Title: Tryptophol

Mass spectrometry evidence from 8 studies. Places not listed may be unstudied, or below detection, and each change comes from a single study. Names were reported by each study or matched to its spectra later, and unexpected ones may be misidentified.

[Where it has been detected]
- feces (Mus musculus)	2 studies
- blood plasma (Bos taurus)	1 study
- uterine fluid (Bos taurus)	1 study
- bone marrow (Mus musculus)	1 study
- kidney cortex (Mus musculus)	1 study
- cecum (Mus musculus)	1 study
- cecal contents (Mus musculus)	1 study

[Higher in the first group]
- feces of adult male C57BL/6J mice | conventionally raised vs germ-free | 3.9-fold (n=9)